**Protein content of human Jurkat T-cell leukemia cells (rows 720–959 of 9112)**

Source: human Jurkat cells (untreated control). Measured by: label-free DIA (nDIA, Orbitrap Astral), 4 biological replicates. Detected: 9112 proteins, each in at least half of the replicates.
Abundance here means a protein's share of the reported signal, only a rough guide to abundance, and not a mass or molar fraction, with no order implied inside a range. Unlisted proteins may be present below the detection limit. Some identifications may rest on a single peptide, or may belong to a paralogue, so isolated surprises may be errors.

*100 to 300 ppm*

| symbol | protein id | protein name |
| --- | --- | --- |
| ACADM | P11310 | Medium-chain specific acyl-CoA dehydrogenase, mitochondrial |
| ACTL6A | O96019 | Actin-like protein 6A |
| ACTL6B | O94805 | Actin-like protein 6B |
| ACTR1A | P61163 | Alpha-centractin |
| ACTR3 | P61158 | Actin-related protein 3 |
| ADSS2 | P30520 | Adenylosuccinate synthetase isozyme 2 |
| AHCYL1 | O43865 | S-adenosylhomocysteine hydrolase-like protein 1 |
| AIMP2 | Q13155 | Aminoacyl tRNA synthase complex-interacting multifunctional protein 2 |
| ALDH18A1 | P54886 | Delta-1-pyrroline-5-carboxylate synthase |
| ANXA13 | P27216 | Annexin A13 |
| AP1B1 | Q10567 | AP-1 complex subunit beta-1 |
| AP2B1 | P63010 | AP-2 complex subunit beta |
| APMAP | Q9HDC9 | Adipocyte plasma membrane-associated protein |
| ARPC5L | Q9BPX5 | Actin-related protein 2/3 complex subunit 5-like protein |
| ASNS | P08243 | Asparagine synthetase [glutamine-hydrolyzing] |
| ATAD3A | Q9NVI7 | ATPase family AAA domain-containing protein 3A |
| ATP1B3 | P54709 | Sodium/potassium-transporting ATPase subunit beta-3 |
| ATP2A2 | P16615 | Sarcoplasmic/endoplasmic reticulum calcium ATPase 2 |
| ATP5F1D | P30049 | ATP synthase F(1) complex subunit delta, mitochondrial |
| ATP5ME | P56385 | ATP synthase F(0) complex subunit e, mitochondrial |
| ATP5PF | P18859 | ATP synthase peripheral stalk subunit F6, mitochondrial |
| ATP6V1A | P38606 | V-type proton ATPase catalytic subunit A |
| ATXN10 | Q9UBB4 | Ataxin-10 |
| BAG2 | O95816 | BAG family molecular chaperone regulator 2 |
| BCAT1 | P54687 | Branched-chain-amino-acid aminotransferase, cytosolic |
| BCLAF1 | Q9NYF8 | Bcl-2-associated transcription factor 1 |
| BLMH | Q13867 | Bleomycin hydrolase |
| CAB39 | Q9Y376 | Calcium-binding protein 39 |
| CAD | P27708 | Multifunctional protein CAD |
| CAPN1 | P07384 | Calpain-1 catalytic subunit |
| CAPZA2 | P47755 | F-actin-capping protein subunit alpha-2 |
| CAT | P04040 | Catalase |
| CBX5 | P45973 | Chromobox protein homolog 5 |
| CCAR2 | Q8N163 | Cell cycle and apoptosis regulator protein 2 |
| CDV3 | Q9UKY7 | Protein CDV3 homolog |
| CHCHD2 | Q9Y6H1 | Coiled-coil-helix-coiled-coil-helix domain-containing protein 2 |
| CHCHD3 | Q9NX63 | MICOS complex subunit MIC19 |
| CIRBP | Q14011 | Cold-inducible RNA-binding protein |
| COPB1 | P53618 | Coatomer subunit beta |
| COPB2 | P35606 | Coatomer subunit beta' |
| COPE | O14579 | Coatomer subunit epsilon |
| COX7A2 | P14406 | Cytochrome c oxidase subunit 7A2, mitochondrial |
| CPNE1 | Q99829 | Copine-1 |
| CPSF3 | Q9UKF6 | Cleavage and polyadenylation specificity factor subunit 3 |
| CRYZ | Q08257 | Quinone oxidoreductase |
| CSDE1 | O75534 | Cold shock domain-containing protein E1 |
| CSNK2A1 | P68400 | Casein kinase II subunit alpha |
| CSRP1 | P21291 | Cysteine and glycine-rich protein 1 |
| CTPS1 | P17812 | CTP synthase 1 |
| CTSC | P53634 | Dipeptidyl peptidase 1 |
| CUTA | O60888 | Protein CutA |
| CYB5B | O43169 | Cytochrome b5 type B |
| CYRIB | Q9NUQ9 | CYFIP-related Rac1 interactor B |
| DDT | P30046 | D-dopachrome decarboxylase |
| DDX47 | Q9H0S4 | Probable ATP-dependent RNA helicase DDX47 |
| DDX6 | P26196 | Probable ATP-dependent RNA helicase DDX6 |
| DHCR24 | Q15392 | Delta(24)-sterol reductase |
| DKC1 | O60832 | H/ACA ribonucleoprotein complex subunit DKC1 |
| DNAJC8 | O75937 | DnaJ homolog subfamily C member 8 |
| DPM1 | O60762 | Dolichol-phosphate mannosyltransferase subunit 1 |
| DPM3 | Q9P2X0 | Dolichol-phosphate mannosyltransferase subunit 3 |
| DPYSL3 | Q14195 | Dihydropyrimidinase-related protein 3 |
| EBNA1BP2 | Q99848 | Probable rRNA-processing protein EBP2 |
| ECH1 | Q13011 | Delta(3,5)-Delta(2,4)-dienoyl-CoA isomerase, mitochondrial |
| EIF1 | P41567 | Eukaryotic translation initiation factor 1 |
| EIF2S2 | P20042 | Eukaryotic translation initiation factor 2 subunit 2 |
| EIF3I | Q13347 | Eukaryotic translation initiation factor 3 subunit I |
| EIF3K | Q9UBQ5 | Eukaryotic translation initiation factor 3 subunit K |
| EIF3L | Q9Y262 | Eukaryotic translation initiation factor 3 subunit L |
| EIF3M | Q7L2H7 | Eukaryotic translation initiation factor 3 subunit M |
| EMD | P50402 | Emerin |
| EPHA7 | Q15375 | Ephrin type-A receptor 7 |
| ERO1A | Q96HE7 | ERO1-like protein alpha |
| ERP44 | Q9BS26 | Endoplasmic reticulum resident protein 44 |
| ETFA | P13804 | Electron transfer flavoprotein subunit alpha, mitochondrial |
| ETFB | P38117 | Electron transfer flavoprotein subunit beta |
| EXOSC4 | Q9NPD3 | Exosome complex component RRP41 |
| FADS2 | O95864 | Acyl-CoA 6-desaturase |
| FARSB | Q9NSD9 | Phenylalanine--tRNA ligase beta subunit |
| FDFT1 | P37268 | Squalene synthase |
| GAR1 | Q9NY12 | H/ACA ribonucleoprotein complex subunit 1 |
| GART | P22102 | Trifunctional purine biosynthetic protein adenosine-3 |
| GLS | O94925 | Glutaminase kidney isoform, mitochondrial |
| GOT1 | P17174 | Aspartate aminotransferase, cytoplasmic |
| GRHPR | Q9UBQ7 | Glyoxylate reductase/hydroxypyruvate reductase |
| GSPT1 | P15170 | Eukaryotic peptide chain release factor GTP-binding subunit ERF3A |
| GSR | P00390 | Glutathione reductase, mitochondrial |
| HADHA | P40939 | Trifunctional enzyme subunit alpha, mitochondrial |
| HCFC1 | P51610 | Host cell factor 1 |
| HDGFL2 | Q7Z4V5 | Hepatoma-derived growth factor-related protein 2 |
| HM13 | Q8TCT9 | Signal peptide peptidase |
| HYOU1 | Q9Y4L1 | Hypoxia up-regulated protein 1 |
| IDE | P14735 | Insulin-degrading enzyme |
| IDH3A | P50213 | Isocitrate dehydrogenase [NAD] subunit alpha, mitochondrial |
| IFI16 | Q16666 | Gamma-interferon-inducible protein 16 |
| IGF2BP3 | O00425 | Insulin-like growth factor 2 mRNA-binding protein 3 |
| IMPA1 | P29218 | Inositol monophosphatase 1 |
| IPO7 | O95373 | Importin-7 |
| IQGAP1 | P46940 | Ras GTPase-activating-like protein IQGAP1 |
| JPT2 | Q9H910 | Jupiter microtubule associated homolog 2 |
| KRR1 | Q13601 | KRR1 small subunit processome component homolog |
| KRT6A | P02538 | Keratin, type II cytoskeletal 6A |
| KRT7 | P08729 | Keratin, type II cytoskeletal 7 |
| LAMP1 | P11279 | Lysosome-associated membrane glycoprotein 1 |
| LRRC47 | Q8N1G4 | Leucine-rich repeat-containing protein 47 |
| LRRTM3 | Q86VH5 | Leucine-rich repeat transmembrane neuronal protein 3 |
| LSM2 | Q9Y333 | U6 snRNA-associated Sm-like protein LSm2 |
| LSM5 | Q9Y4Y9 | U6 snRNA-associated Sm-like protein LSm5 |
| LSM8 | O95777 | U6 snRNA-associated Sm-like protein LSm8 |
| LYPLA1 | O75608 | Acyl-protein thioesterase 1 |
| MOB1B | Q7L9L4 | MOB kinase activator 1B |
| MRPS27 | Q92552 | Small ribosomal subunit protein mS27 |
| MTHFD1L | Q6UB35 | Monofunctional C1-tetrahydrofolate synthase, mitochondrial |
| MYOF | Q9NZM1 | Myoferlin |
| N4BP1 | O75113 | NEDD4-binding protein 1 |
| NANS | Q9NR45 | N-acetylneuraminate-9-phosphate synthase |
| NAPA | P54920 | Alpha-soluble NSF attachment protein |
| NCBP1 | Q09161 | Nuclear cap-binding protein subunit 1 |
| NDUFA5 | Q16718 | NADH dehydrogenase [ubiquinone] 1 alpha subcomplex subunit 5 |
| NHERF1 | O14745 | Na(+)/H(+) exchange regulatory cofactor NHE-RF1 |
| NMT1 | P30419 | Glycylpeptide N-tetradecanoyltransferase 1 |
| NOLC1 | Q14978 | Nucleolar and coiled-body phosphoprotein 1 |
| NSUN2 | Q08J23 | RNA cytosine C(5)-methyltransferase NSUN2 |
| OXSR1 | O95747 | Serine/threonine-protein kinase OSR1 |
| PAFAH1B1 | P43034 | Platelet-activating factor acetylhydrolase IB subunit beta |
| PAFAH1B2 | P68402 | Platelet-activating factor acetylhydrolase IB subunit alpha2 |
| PAK1 | Q13153 | Serine/threonine-protein kinase PAK 1 |
| PDAP1 | Q13442 | 28 kDa heat- and acid-stable phosphoprotein |
| PDCD10 | Q9BUL8 | Programmed cell death protein 10 |
| PDLIM1 | O00151 | PDZ and LIM domain protein 1 |
| PFAS | O15067 | Phosphoribosylformylglycinamidine synthase |
| PFDN5 | Q99471 | Prefoldin subunit 5 |
| PGAM5 | Q96HS1 | Serine/threonine-protein phosphatase PGAM5, mitochondrial |
| PIN1 | Q13526 | Peptidyl-prolyl cis-trans isomerase NIMA-interacting 1 |
| PITPNB | P48739 | Phosphatidylinositol transfer protein beta isoform |
| PLP2 | Q04941 | Proteolipid protein 2 |
| PNN | Q9H307 | Pinin |
| PPA2 | Q9H2U2 | Inorganic pyrophosphatase 2, mitochondrial |
| PPID | Q08752 | Peptidyl-prolyl cis-trans isomerase D |
| PPM1G | O15355 | Protein phosphatase 1G |
| PPP2R2A | P63151 | Serine/threonine-protein phosphatase 2A 55 kDa regulatory subunit B alpha isoform |
| PRDX4 | Q13162 | Peroxiredoxin-4 |
| PRPF6 | O94906 | Pre-mRNA-processing factor 6 |
| PRPS2 | P11908 | Ribose-phosphate pyrophosphokinase 2 |
| PSIP1 | O75475 | PC4 and SFRS1-interacting protein |
| PSMB4 | P28070 | Proteasome subunit beta type-4 |
| PSMB7 | Q99436 | Proteasome subunit beta type-7 |
| PSMC4 | P43686 | 26S proteasome regulatory subunit 6B |
| PSMC6 | P62333 | 26S proteasome regulatory subunit 10B |
| PSMD13 | Q9UNM6 | 26S proteasome non-ATPase regulatory subunit 13 |
| PSMD3 | O43242 | 26S proteasome non-ATPase regulatory subunit 3 |
| PSMD6 | Q15008 | 26S proteasome non-ATPase regulatory subunit 6 |
| PSMD7 | P51665 | 26S proteasome non-ATPase regulatory subunit 7 |
| PSMD8 | P48556 | 26S proteasome non-ATPase regulatory subunit 8 |
| PSMD9 | O00233 | 26S proteasome non-ATPase regulatory subunit 9 |
| PSPH | P78330 | Phosphoserine phosphatase |
| PTPA | Q15257 | Serine/threonine-protein phosphatase 2A activator |
| PTPN1 | P18031 | Tyrosine-protein phosphatase non-receptor type 1 |
| PTPRC | P08575 | Receptor-type tyrosine-protein phosphatase C |
| PTPRCAP | Q14761 | Protein tyrosine phosphatase receptor type C-associated protein |
| QDPR | P09417 | Dihydropteridine reductase |
| RAB14 | P61106 | Ras-related protein Rab-14 |
| RAB18 | Q9NP72 | Ras-related protein Rab-18 |
| RAB2A | P61019 | Ras-related protein Rab-2A |
| RAB5C | P51148 | Ras-related protein Rab-5C |
| RAC2 | P15153 | Ras-related C3 botulinum toxin substrate 2 |
| RANBP17 | Q9H2T7 | Ran-binding protein 17 |
| RCC1 | P18754 | Regulator of chromosome condensation |
| REEP5 | Q00765 | Receptor expression-enhancing protein 5 |
| RFC4 | P35249 | Replication factor C subunit 4 |
| RNPS1 | Q15287 | RNA-binding protein with serine-rich domain 1 |
| RPA3 | P35244 | Replication protein A 14 kDa subunit |
| RPL34 | P49207 | Large ribosomal subunit protein eL34 |
| RPLP1 | P05386 | Large ribosomal subunit protein P1 |
| RRM1 | P23921 | Ribonucleoside-diphosphate reductase large subunit |
| RRM2 | P31350 | Ribonucleoside-diphosphate reductase subunit M2 |
| S100A10 | P60903 | Protein S100-A10 |
| SCP2 | P22307 | Sterol carrier protein 2 |
| SDHA | P31040 | Succinate dehydrogenase [ubiquinone] flavoprotein subunit, mitochondrial |
| SDHB | P21912 | Succinate dehydrogenase [ubiquinone] iron-sulfur subunit, mitochondrial |
| SEC11A | P67812 | Signal peptidase complex catalytic subunit SEC11A |
| SEC22B | O75396 | Vesicle-trafficking protein SEC22b |
| SEPHS1 | P49903 | Selenide, water dikinase 1 |
| SEPTIN2 | Q15019 | Septin-2 |
| SEPTIN7 | Q16181 | Septin-7 |
| SFXN1 | Q9H9B4 | Sideroflexin-1 |
| SGTA | O43765 | Small glutamine-rich tetratricopeptide repeat-containing protein alpha |
| SKP1 | P63208 | S-phase kinase-associated protein 1 |
| SLC1A5 | Q15758 | Neutral amino acid transporter B(0) |
| SLC25A1 | P53007 | Tricarboxylate transport protein, mitochondrial |
| SLC25A11 | Q02978 | Mitochondrial 2-oxoglutarate/malate carrier protein |
| SLC25A4 | P12235 | ADP/ATP translocase 1 |
| SLC7A5 | Q01650 | Large neutral amino acids transporter small subunit 1 |
| SMC2 | O95347 | Structural maintenance of chromosomes protein 2 |
| SMU1 | Q2TAY7 | WD40 repeat-containing protein SMU1 |
| SNRNP200 | O75643 | U5 small nuclear ribonucleoprotein 200 kDa helicase |
| SNRNP40 | Q96DI7 | U5 small nuclear ribonucleoprotein 40 kDa protein |
| SNX1 | Q13596 | Sorting nexin-1 |
| SORD | Q00796 | Sorbitol dehydrogenase |
| SRRT | Q9BXP5 | Serrate RNA effector molecule homolog |
| STT3A | P46977 | Dolichyl-diphosphooligosaccharide--protein glycosyltransferase subunit STT3A |
| SURF4 | O15260 | Surfeit locus protein 4 |
| TAGLN3 | Q9UI15 | Transgelin-3 |
| TARDBP | Q13148 | TAR DNA-binding protein 43 |
| TARS3 | A2RTX5 | Threonine--tRNA ligase 2, cytoplasmic |
| TBL1XR1 | Q9BZK7 | F-box-like/WD repeat-containing protein TBL1XR1 |
| TCEA1 | P23193 | Transcription elongation factor A protein 1 |
| TECR | Q9NZ01 | Very-long-chain enoyl-CoA reductase |
| TIMM50 | Q3ZCQ8 | Mitochondrial import inner membrane translocase subunit TIM50 |
| TMED9 | Q9BVK6 | Transmembrane emp24 domain-containing protein 9 |
| TMEM167A | Q8TBQ9 | Protein kish-A |
| TNPO1 | Q92973 | Transportin-1 |
| TOMM20 | Q15388 | Mitochondrial import receptor subunit TOM20 homolog |
| TOMM22 | Q9NS69 | Mitochondrial import receptor subunit TOM22 homolog |
| TOMM34 | Q15785 | Mitochondrial import receptor subunit TOM34 |
| TOP2B | Q02880 | DNA topoisomerase 2-beta |
| TOR1AIP1 | Q5JTV8 | Torsin-1A-interacting protein 1 |
| TRA2B | P62995 | Transformer-2 protein homolog beta |
| TRIP13 | Q15645 | Pachytene checkpoint protein 2 homolog |
| TTC1 | Q99614 | Tetratricopeptide repeat protein 1 |
| TTLL12 | Q14166 | Tubulin--tyrosine ligase-like protein 12 |
| TWF2 | Q6IBS0 | Twinfilin-2 |
| TXNDC12 | O95881 | Thioredoxin domain-containing protein 12 |
| TXNRD1 | Q16881 | Thioredoxin reductase 1, cytoplasmic |
| UBE2D2 | P62837 | Ubiquitin-conjugating enzyme E2 D2 |
| UBE2K | P61086 | Ubiquitin-conjugating enzyme E2 K |
| UBE2M | P61081 | NEDD8-conjugating enzyme Ubc12 |
| UBE2O | Q9C0C9 | (E3-independent) E2 ubiquitin-conjugating enzyme |
| UBTF | P17480 | Nucleolar transcription factor 1 |
| UFC1 | Q9Y3C8 | Ubiquitin-fold modifier-conjugating enzyme 1 |
| UMPS | P11172 | Uridine 5'-monophosphate synthase |
| USP5 | P45974 | Ubiquitin carboxyl-terminal hydrolase 5 |
| VPS26A | O75436 | Vacuolar protein sorting-associated protein 26A |
| VPS4B | O75351 | Vacuolar protein sorting-associated protein 4B |
| XPNPEP1 | Q9NQW7 | Xaa-Pro aminopeptidase 1 |
| XPO1 | O14980 | Exportin-1 |
| XPO5 | Q9HAV4 | Exportin-5 |
| XRN2 | Q9H0D6 | 5'-3' exoribonuclease 2 |
| YWHAH | Q04917 | 14-3-3 protein eta |
| ZNF207 | O43670 | BUB3-interacting and GLEBS motif-containing protein ZNF207 |